Title: Mus musculus Atp5f1a, ATP synthase F(1) complex subunit alpha, mitochondrial (entries 1 to 219 of 659)

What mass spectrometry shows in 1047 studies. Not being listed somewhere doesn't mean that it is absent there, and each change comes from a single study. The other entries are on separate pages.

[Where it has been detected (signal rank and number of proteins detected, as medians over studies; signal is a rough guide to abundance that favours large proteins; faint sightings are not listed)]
- Purkinje cells	#2 of 2600 (1 study)
- right ventricle	#4 of 4800 (4 studies, 2 to 8)
- small intestine epithelium	#4 of 4200 (2 studies, 3 to 5)
- olfactory bulb	#4 of 3600 (3 studies, 2 to 1700)
- left atrium	#5 of 5300 (2 studies, 1 to 9)
- kidney tubules	#6 of 6100 (2 studies, 2 to 9)
- heart infarct border zone	#4 of 2900 (1 study)
- hepatoma cells	#7 of 8600 (1 study)
- colon epithelium (Mus musculus with Citrobacter rodentium)	#6 of 6300 (1 study)
- gastric epithelial cells	#5 of 4400 (1 study)
- right atrium	#6 of 5500 (2 studies, 1 to 11)
- kidney	#6 of 4600 (26 studies, middle half 4 to 10)
- primary hepatocytes	#6 of 4900 (2 studies, 5 to 7)
- mixed forebrain culture	#5 of 3300 (1 study)
- colon epithelial cells	#6 of 4700 (5 studies, 4 to 57)
- left ventricle	#6 of 4600 (7 studies, 2 to 52)
- cultured hippocampal neurons	#6 of 4400 (1 study)
- kidney cortex	#4 of 1800 (1 study)
- Y1 cells	#6 of 3400 (1 study)
- heart	#6 of 3300 (37 studies, middle half 5 to 9)
- kidney (Mus musculus with Mouse kidney parvovirus)	#5 of 2100 (1 study)
- MIN6 cells	#8 of 5600 (2 studies, 6 to 11)
- diaphragm	#9 of 6100 (1 study)
- frontal cortex	#8 of 4200 (3 studies, 1 to 41)
- intestinal epithelial cells	#11 of 7300 (1 study)
- brain endothelial cells	#8 of 3700 (6 studies, 2 to 41)
- cardiac outflow tract	#12 of 6200 (1 study)
- hepatocytes	#10 of 3600 (6 studies, 4 to 78)
- hippocampal graft (Homo sapiens with Mus musculus)	#14 of 7600 (1 study)
- heart left ventricle	#8 of 2500 (8 studies, middle half 4 to 10)
- type II pneumocytes	#7 of 1600 (1 study)
- primary neurons	#12 of 5000 (2 studies, 12 to 13)
- prefrontal cortex	#14 of 5600 (4 studies, 5 to 80)
- cardiomyocytes	#8 of 1600 (4 studies, 1 to 8)
- striatum	#13 of 4700 (11 studies, middle half 6 to 18)
- thalamus	#14 of 5200 (2 studies, 13 to 15)
- hippocampus	#12 of 4000 (50 studies, middle half 9 to 23)
- glomerulus	#13 of 4200 (5 studies, 7 to 110)
- cerebellum	#12 of 3500 (12 studies, middle half 8 to 18)
- kidney glomerulus	#19 of 8800 (1 study)
- colon enterocytes	#8 of 1500 (1 study)
- fetal liver HSPCs	#13 of 3800 (1 study)
- KP-1 cells	#13 of 3600 (1 study)
- gonadal white adipocytes	#19 of 7600 (1 study)
- cortical cultures (Mus musculus with Human alphaherpesvirus 1)	#14 of 4100 (1 study)
- dentate gyrus	#14 of 3800 (2 studies, 10 to 17)
- proximal colon	#17 of 5900 (1 study)
- neural stem cells	#14 of 3600 (4 studies, 11 to 200)
- stomach	#20 of 7700 (3 studies, 15 to 40)
- lymph node fibroblastic reticular cells	#12 of 2800 (1 study)
- sperm	#15 of 4200 (3 studies, 11 to 39)
- forebrain excitatory neurons	#16 of 4700 (1 study)
- abscess interface (Mus musculus with Staphylococcus aureus)	#11 of 2200 (1 study)
- cortical GFP-negative cells	#15 of 3900 (2 studies)
- motor cortex	#11 of 2100 (1 study)
- spinal cord stem cell cultures	#17 of 4900 (1 study)
- activated B cells	#22 of 7800 (2 studies, 14 to 29)
- hippocampal CA pyramidal cell layer	#15 of 3800 (1 study)
- colon absorptive progenitor cells	#10 of 1600 (1 study)
- astrocytes	#20 of 6800 (2 studies, 19 to 22)
- mIMCD-3 cells	#18 of 5100 (2 studies, 14 to 22)
- brain	#17 of 4400 (46 studies, middle half 9 to 23)
- distal colon	#20 of 6000 (1 study)
- hippocampal slice culture	#11 of 1800 (1 study)
- cerebral cortex	#18 of 4400 (16 studies, middle half 12 to 27)
- hippocampal neurons	#22 of 7300 (2 studies, 16 to 29)
- colon crypt stem cells	#11 of 1600 (1 study)
- ventral tegmental area	#16 of 3200 (1 study)
- ovary	#24 of 6900 (2 studies, 19 to 28)
- Neuro-2a cells	#20 of 5200 (4 studies, 15 to 37)
- medial prefrontal cortex	#14 of 2400 (1 study)
- submandibular gland	#18 of 3900 (1 study)
- preosteoclasts	#22 of 5600 (1 study)
- pancreatic islets	#22 of 5500 (7 studies, 10 to 37)
- spermatocytes	#25 of 7000 (1 study)
- muscle stem cells	#23 of 5900 (2 studies, 13 to 33)
- hypothalamus	#18 of 3600 (10 studies, middle half 14 to 42)
- cortical neurons	#21 of 4900 (9 studies, middle half 19 to 30)
- liver	#20 of 4300 (95 studies, middle half 11 to 32)
- aortic root	#15 of 2400 (1 study)
- osteoclasts	#18 of 3400 (1 study)
- blood progenitor cells	#28 of 8300 (1 study)
- intestinal organoids	#21 of 4600 (3 studies, 5 to 34)
- spleen B cells	#24 of 5900 (2 studies)
- N9 microglia	#25 of 6300 (1 study)
- bone marrow-derived dendritic cells (Mus musculus with Murine coronavirus)	#16 of 2600 (1 study)
- neural retina	#26 of 6200 (2 studies, 15 to 36)
- colon secretory progenitor cells	#11 of 1100 (1 study)
- spinal cord neural stem cells	#24 of 5400 (1 study)
- T cells	#24 of 5100 (4 studies, 19 to 100)
- C2C12 cells	#20 of 3600 (2 studies, 18 to 22)
- ventral mesencephalon	#13 of 1500 (1 study)
- colon	#20 of 3400 (11 studies, middle half 19 to 29)
- forebrain	#24 of 4700 (2 studies, 15 to 32)
- circle of Willis	#22 of 4000 (1 study)
- dorsal root ganglion	#31 of 7900 (3 studies, 14 to 45)
- cecal submucosal edema	#16 of 2100 (1 study)
- cecum	#23 of 4200 (1 study)
- reprogrammed hepatocytes	#22 of 3800 (1 study)
- hematopoietic stem cells	#14 of 1500 (3 studies, 10 to 29)
- cortex	#18 of 2500 (5 studies, 13 to 31)
- spinal cord	#20 of 3300 (6 studies, 6 to 32)
- skeletal muscle fibers	#14 of 1500 (3 studies, 9 to 23)
- kidney medullary cells	#24 of 4200 (1 study)
- mini-oocytes	#29 of 6000 (1 study)
- cortico-hippocampal neurons	#23 of 3800 (1 study)
- EpH4 cells	#16 of 1800 (1 study)
- bone marrow pro/pre-B cells	#25 of 4200 (1 study)
- caudate putamen	#15 of 1500 (1 study)
- thymus	#35 of 7800 (3 studies, 17 to 41)
- KPK cells	#24 of 3700 (1 study)
- large intestine	#34 of 7300 (1 study)
- gonadal adipose tissue	#32 of 6400 (1 study)
- pulmonary artery smooth muscle cells	#19 of 2200 (1 study)
- inhibitory forebrain neurons	#25 of 3800 (1 study)
- naive CD4+ T cells	#24 of 3500 (4 studies, 22 to 42)
- gastruloids	#29 of 5000 (1 study)
- subcutaneous adipose tissue	#32 of 6200 (2 studies, 28 to 37)
- nucleus accumbens	#17 of 1700 (4 studies, 1 to 28)
- primary myoblasts	#30 of 5000 (2 studies, 14 to 45)
- corpus callosum	#30 of 5100 (2 studies, 11 to 49)
- Th17 cells	#28 of 4600 (2 studies, 25 to 32)
- subcutaneous white adipose tissue	#33 of 6100 (3 studies, 12 to 43)
- B cells	#33 of 6000 (3 studies, 13 to 35)
- splenic red pulp macrophages	#35 of 6400 (1 study)
- embryonic cerebral cortex	#34 of 6200 (2 studies, 17 to 52)
- dentate gyrus granule cell layer	#27 of 3700 (1 study)
- medial forebrain bundle	#17 of 1500 (1 study)
- visceral adipose tissue	#36 of 6300 (2 studies, 28 to 43)
- embryonic heart ventricle	#10 of 500 (1 study)
- Ba/F3 cells	#32 of 4900 (3 studies, 26 to 48)
- tibialis anterior muscle	#20 of 1900 (4 studies, 16 to 35)
- kidney abscess (Mus musculus with Staphylococcus aureus)	#21 of 2100 (1 study)
- testis	#33 of 5200 (9 studies, middle half 27 to 63)
- CD4+ T cells	#36 of 6100 (9 studies, middle half 25 to 72)
- retina	#26 of 3000 (16 studies, middle half 21 to 30)
- NSC-34 cells	#37 of 6300 (1 study)
- brainstem	#27 of 3300 (1 study)
- alveolar macrophages	#30 of 4000 (1 study)
- cortical cultures	#24 of 2700 (2 studies, 15 to 34)
- iKras PDAC cells	#34 of 5100 (1 study)
- GT1-7 cells	#29 of 3700 (1 study)
- C2C12 myotubes	#29 of 3700 (4 studies, 13 to 120)
- soleus muscle	#25 of 2700 (9 studies, middle half 20 to 35)
- bEnd.3 cells	#35 of 5300 (2 studies, 25 to 45)
- cortical thymic epithelial cells	#26 of 2900 (1 study)
- colon (Mus musculus with Citrobacter rodentium)	#33 of 4700 (1 study)
- activated CD4+ T cells	#33 of 4600 (2 studies, 31 to 35)
- cortical astrocytes	#31 of 3900 (2 studies, 22 to 40)
- liver endothelial cells	#32 of 4100 (1 study)
- pancreatic epithelial cells	#37 of 5400 (1 study)
- extensor digitorum longus muscle	#30 of 3400 (2 studies, 22 to 37)
- lung tumor	#36 of 5000 (2 studies, 35 to 37)
- blastocyst	#33 of 4200 (5 studies, 24 to 38)
- reticulocytes	#23 of 2000 (1 study)
- microglia	#38 of 5600 (10 studies, middle half 16 to 61)
- liver-recruited macrophages	#35 of 4600 (1 study)
- suprachiasmatic nucleus	#20 of 1500 (1 study)
- cortical neurons (Mus musculus with West Nile virus)	#36 of 4800 (1 study)
- ileum (Mus musculus with Schistosoma mansoni)	#17 of 1100 (1 study)
- fibroblasts	#42 of 6400 (2 studies, 36 to 47)
- pelvis	#41 of 6100 (1 study)
- forearm bone	#42 of 6400 (1 study)
- midbrain	#38 of 5100 (1 study)
- Hepa 1-6 cells	#47 of 7800 (1 study)
- NCU10K cells	#32 of 3600 (1 study)
- hematopoietic progenitor cells	#44 of 6600 (1 study)
- muscle	#32 of 3500 (3 studies, 21 to 38)
- Th2 cells	#46 of 7200 (2 studies, 36 to 56)
- MEF cells	#39 of 5100 (1 study)
- liver sinusoidal endothelial cells	#44 of 6500 (1 study)
- IMG microglial cells	#48 of 7700 (2 studies, 30 to 66)
- cytotoxic T cells	#45 of 6600 (5 studies, 38 to 69)
- colon tuft cells	#16 of 830 (1 study)
- heart endothelial cells	#16 of 820 (1 study)
- skeletal muscle	#32 of 3200 (17 studies, middle half 22 to 37)
- somites	#49 of 7500 (1 study)
- epididymal white adipose tissue	#38 of 4600 (4 studies, 28 to 50)
- Hoxb8-FL cells	#29 of 2600 (1 study)
- immortalized macrophages	#34 of 3400 (2 studies, 25 to 43)
- tail tendon	#28 of 2300 (1 study)
- naive CD8+ T cells	#40 of 4700 (2 studies, 38 to 42)
- LSK hematopoietic stem and progenitor cells	#23 of 1500 (1 study)
- CLU177 cells	#38 of 4100 (1 study)
- mesangial cells	#35 of 3500 (1 study)
- CGR8 cells	#46 of 6000 (1 study)
- glomerular endothelial cells	#38 of 4000 (1 study)
- splenic marginal zone B cells	#43 of 4900 (1 study)
- colonic mucus	#24 of 1500 (1 study)
- CD8+ T cells	#50 of 6500 (15 studies, middle half 32 to 64)
- lymph node T cells	#52 of 7000 (1 study)
- blood basophils	#38 of 3700 (1 study)
- marginal zone B cells	#44 of 4900 (1 study)
- spermatogonia	#49 of 5900 (2 studies, 22 to 76)
- middle cerebral artery	#21 of 1100 (1 study)
- bone marrow-derived dendritic cells	#34 of 2900 (2 studies, 10 to 59)
- LM3 cells	#49 of 5800 (1 study)
- ileum	#26 of 1600 (3 studies, 20 to 48)
- spleen	#55 of 7000 (10 studies, middle half 33 to 76)
- activated splenocytes	#47 of 5000 (1 study)
- anterior presomitic mesoderm	#58 of 7500 (1 study)
- alveolar type 2 cells	#41 of 3700 (1 study)
- peritoneal mast cells	#46 of 4700 (1 study)
- triceps brachii muscle	#30 of 2000 (1 study)
- CT26 cells	#31 of 2100 (1 study)
- lung	#48 of 5000 (20 studies, middle half 38 to 76)
- T-cell blasts	#44 of 4100 (1 study)
- MutuDC cells	#55 of 6400 (1 study)
- intestinal villus	#22 of 1000 (1 study)
- NIH-3T3 cells	#44 of 4100 (10 studies, middle half 39 to 56)
- cochlea	#25 of 1300 (1 study)
- J774A.1 cells	#40 of 3200 (2 studies, 29 to 50)
- lung fibroblasts	#59 of 7100 (1 study)
- sublingual gland	#44 of 3900 (1 study)
- calvaria	#48 of 4600 (1 study)
- quadriceps muscle	#40 of 3100 (3 studies, 39 to 47)
- dorsal root ganglion macrophages	#31 of 1900 (1 study)
- embryo head	#62 of 7400 (1 study)
- induced regulatory T cells	#45 of 3800 (1 study)